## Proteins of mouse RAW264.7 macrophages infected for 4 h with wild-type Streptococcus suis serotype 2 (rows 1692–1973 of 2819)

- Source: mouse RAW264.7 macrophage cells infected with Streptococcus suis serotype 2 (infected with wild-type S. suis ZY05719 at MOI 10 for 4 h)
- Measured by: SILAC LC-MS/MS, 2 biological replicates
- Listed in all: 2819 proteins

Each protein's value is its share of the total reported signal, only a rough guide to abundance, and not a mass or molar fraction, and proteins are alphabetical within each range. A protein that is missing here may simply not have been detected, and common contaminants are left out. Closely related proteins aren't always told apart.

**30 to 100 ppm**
- 1810009N02Rik
- Acads
- Acadvl
- Acap2
- Acat2
- Acin1
- Actg1
- Agps
- Ankfy1
- Ankrd17
- Ap1g1
- Ap3b1
- Ap3s1
- Apeh
- Arl3
- Armc6
- Atg3
- Bag1
- Bax
- Bckdha
- Bicd2
- Bysl
- Cabin1
- Calu
- Capns1/Capns2
- Casp1
- Cbl
- Cbx5
- Ccdc22
- Cd36
- Clns1a
- Cnpy2
- Colgalt1
- Commd4
- Commd5
- Commd7
- Comtd1
- Cops7b
- Coq9
- Crkl
- Cryl1
- Csnk2a1
- Csnk2a2
- Csnk2b
- Cstf3
- Cul3
- Cul4b
- Cyp2e1
- Dctn4
- Dnajc9
- Dnph1
- Dock8
- Dync1li2
- Dynlt1
- Echs1
- Eps15
- Ero1a
- Exosc9
- Fam3c
- Fip1l1
- Fkbp15
- Fkbp8
- Fxyd5
- Gadd45gip1
- Gga1
- Gm2a
- Gnas
- Gnl1
- Golph3l
- Grn
- Gsk3b
- Gstm1/Gstm3
- Gtf2b
- Gtf2e2
- Gtf2f1
- Hm13
- Hmgn5
- Hpgds
- Hsd17b8
- Hspa2
- Igbp1
- Ilk
- Impa2
- Irf5
- Ivd
- Kif11
- Las1l
- Lsm12
- Lsm2
- Lxn
- Lypla1
- Map2k2
- Mavs
- Mcts1/Mcts2
- Mesd
- Mob4
- Mrpl41
- Mrps22
- Msto1
- Myef2
- Naa25
- Ncapg
- Ndufa5
- Ndufb11
- Necap2
- Nfu1
- Nip7
- Nle1
- Nod2
- Nop53
- Nup153
- Nup155
- Nup37
- Nup62
- Oasl1
- Parvb
- Pdcl3
- Pgm2
- Phax
- Pip4k2b
- Pmpca
- Pmpcb
- Pnkp
- Polr2b
- Ppp1r7
- Ppp2r1b
- Ppwd1
- Psmd10
- Psmg2
- Ptcd3
- Ptprj
- Pum1/Pum2
- Pxn
- Q91V76 (Ester hydrolase C11orf54 homolog)
- Rap2c/Rap2b/Rap2a
- Rbm17
- Rrm2
- Rrp8
- S100a13
- Sdad1
- Sec23a
- Sec24c
- Senp3
- Sf3b2
- Sh3glb1
- Shmt1
- Sipa1
- Slc25a24
- Slc39a7
- Smarcad1
- Smarcd2
- Smarce1
- Soat1
- Spats2
- Spg7
- Sptlc1
- Sri
- Stk38
- Supt16h
- Supt5h
- Taok3
- Tbcd
- Tcerg1
- Tecr
- Tfam
- Thoc2
- Thoc6
- Tlr2
- Tmed7
- Tnpo3
- Tp53rkb
- Trim25
- Ttc34
- Txndc12
- Txndc9
- Ube3a
- Ubxn4
- Ufm1
- Vps25
- Vps26b
- Wdr12
- Wdr18
- Wdr77
- Xpo5
- Ythdf2
- Ythdf3
- Zbtb48
- Zc3h18
- Zc3h6
- Zcchc8

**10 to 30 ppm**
- Acad9
- Acyp1
- Afdn
- Apool
- Arfip1
- Aspscr1
- Babam1
- Bak1
- Ccdc124
- Cdk5
- Cenpv
- Cibar2
- Coro7
- Cox5a
- Cryzl1
- Cttnbp2nl
- Cyp20a1
- Ddx54
- Dis3
- Dtymk
- Elp1
- Exosc6
- Exosc8
- Gale
- Galm
- Gins4
- Gnpnat1
- Golga3
- Golm1
- Grwd1
- Hpf1
- Hsd17b7
- Ilf3
- Impdh1
- Jpt2
- Kctd12
- Lims1
- Map1s
- Mmgt1
- Mrpl45
- Mrps2
- Mta1
- Myd88
- Myg1
- Myh3
- Ndufa10
- Ndufs7
- Nemf
- Nherf1
- Nipsnap2
- Nln
- Npl
- Nudcd3
- Pcid2
- Phpt1
- Pik3cb
- Pitrm1
- Plin3
- Polr2a
- Ppan
- Ppp2r5a
- Prkcd
- Prkrip1
- Psmf1
- Rae1
- Renbp
- Rraga/Rragb
- Rrp1
- Scamp3
- Sec24d
- Sf3a2
- Sf3b6
- Skap2
- Skic2
- Slc37a2
- Smarcc1
- Son
- Sox14
- Stam2
- Stk10
- Surf6
- Tbk1
- Tbrg4
- Timm9
- Tnip1
- Tradd
- Try10
- Ubqln4
- Vma22
- Vta1
- Wnk1
- Yrdc